## Caenorhabditis elegans eif-2A (Eukaryotic translation initiation factor 2A)

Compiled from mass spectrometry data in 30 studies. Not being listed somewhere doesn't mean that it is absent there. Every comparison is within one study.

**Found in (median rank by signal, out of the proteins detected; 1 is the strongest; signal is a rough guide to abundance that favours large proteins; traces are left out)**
  embryo: rank 400 of 1900 (1 study)
  L4 larva: rank 720 of 6000 (1 study)
  whole animal: rank 650 of 4700 (4 studies, 530 to 830)
  whole body: rank 770 of 4900 (10 studies, middle half 670 to 890)
  gonad: rank 560 of 2500 (1 study)
  young adult: rank 880 of 4900 (3 studies, 460 to 950)
  whole organism: rank 870 of 3800 (7 studies, 520 to 1000)
  larva: rank 1000 of 3300 (1 study)
  gravid adult: rank 1200 of 3400 (1 study)
  adult worm: rank 1000 of 2100 (1 study)
  intestine: rank 1400 of 2100 (1 study)

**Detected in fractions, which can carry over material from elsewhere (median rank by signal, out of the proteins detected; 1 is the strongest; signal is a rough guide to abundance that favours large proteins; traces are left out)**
  whole animal, insoluble fraction: rank 760 of 3900 (1 study)
  whole-animal lysate, insoluble fraction: rank 710 of 2700 (1 study)
  L4 larva, mitochondria: rank 1300 of 5900 (1 study)

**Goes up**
  whole daf-2(e1370) mutant Caenorhabditis elegans larvae | L3 larvae (exiting dauer) vs dauer larvae | 48× (n=3)

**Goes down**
  insoluble protein aggregates from Caenorhabditis elegans | day 6 vs day 0, wild type | 1.6× (n=3)
  insoluble fraction of lysate from non-synchronized hsp-17 deletion Caenorhabditis elegans heated at 37 °C | added Sip1 vs no added chaperone | 2.2× (n=4)
  whole adult C. elegans worms | daf-2(e1370) vs wild type, both at day 15 of adulthood | 1.9× (n=4)

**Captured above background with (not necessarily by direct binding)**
  GFP-Trap pull-downs from mitochondrial fractions of Caenorhabditis elegans day 1 adults | mitoUFD pull-down vs mitoGFP control pull-down | 2.5× (n=4)
  oligo(dT) pull-downs from young adult wild-type Caenorhabditis elegans worms | UV-crosslinked vs non-crosslinked oligo(dT) capture, wild type | 19× (n=2)
  oligo(dT) pull-downs from young adult vhl-1(ok161) mutant Caenorhabditis elegans worms | UV-crosslinked vs non-crosslinked oligo(dT) capture, vhl-1(ok161) mutant | 13× (n=2)

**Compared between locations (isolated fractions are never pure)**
  Caenorhabditis elegans | gonad vs intestine, single-worm tissue | 8× higher (n=6)
  Caenorhabditis elegans | gonad vs intestine, tissue pooled from five worms | 3.1× higher (n=4)